# Escherichia coli potG – Putrescine transport ATP-binding protein PotG

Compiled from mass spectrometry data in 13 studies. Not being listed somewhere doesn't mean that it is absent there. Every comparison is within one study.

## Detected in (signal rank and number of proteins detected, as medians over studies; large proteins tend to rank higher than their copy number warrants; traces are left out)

biofilm — no. 1200 of 2100 (2 studies, 1100 to 1200)
cultured cells — no. 1200 of 2100 (7 studies, 760 to 1600)

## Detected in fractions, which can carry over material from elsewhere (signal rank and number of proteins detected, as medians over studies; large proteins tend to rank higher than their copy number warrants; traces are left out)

cultured cells, membranes — no. 260 of 1300 (1 study)

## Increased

uropathogenic Escherichia coli CFT073 cells grown in MOPS glucose minimal medium | fur deletion vs wild type, anaerobic growth | 2.2x (n=3)
uropathogenic Escherichia coli CFT073 cells grown in MOPS glucose minimal medium | fur ryhB double deletion vs wild type, anaerobic growth | 1.7x (n=3)
Escherichia coli K-12 MG1655 cells grown in MOPS glucose minimal medium | aerobic vs anaerobic growth, wild type | 1.6x (n=3)
engineered formatotrophic Escherichia coli K4 strains carrying the mevalonate pathway plasmid | evolved K4Me2 vs K4e parental strain, during mevalonate production | 4.4x (n=4)

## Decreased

Escherichia coli K-12 cells | editing-deficient IleRS vs wild-type IleRS, both with clpB deletion and norvaline added | 1.8x (n=4)
Escherichia coli K-12 cells | norvaline added vs no addition, editing-deficient IleRS with clpB deletion | 2.3x (n=4)
Escherichia coli K-12 cells | norvaline added vs no addition, editing-deficient IleRS | 2.3x (n=4)
Escherichia coli K-12 MG1655 cells grown in Gutnick minimal medium and nitrogen-starved for 24 h | hfq deletion vs wild type | 1.8x (n=3)
Escherichia coli BW25113 cells grown in M9 minimal medium | glucose plus casamino acids vs glucose only, wild type | quantified only in WT glucose (n=3)
engineered E. coli strain MX203 cultures | 0.5 mM IPTG vs no IPTG, phaB plasmid | 1.7x (n=3)